== Homo sapiens Q8IWP6 – Tubulin beta chain ==

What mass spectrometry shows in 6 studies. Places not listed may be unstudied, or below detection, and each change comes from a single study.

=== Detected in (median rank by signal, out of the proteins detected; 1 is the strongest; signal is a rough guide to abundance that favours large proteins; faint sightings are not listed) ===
  craniopharyngioma  rank 150 of 5300 (1 study)
  coronary artery smooth muscle cells  rank 160 of 3800 (1 study)
  HMC3 cells  rank 360 of 8200 (1 study)
  EBC-1 cells  rank 1300 of 7100 (1 study)
  intervertebral disc  rank 740 of 1400 (1 study)
  intervertebral disc (Homo sapiens with Mycobacterium tuberculosis)  rank 770 of 1400 (1 study)
  H9 embryonic stem cells  rank 1800 of 4600 (1 study)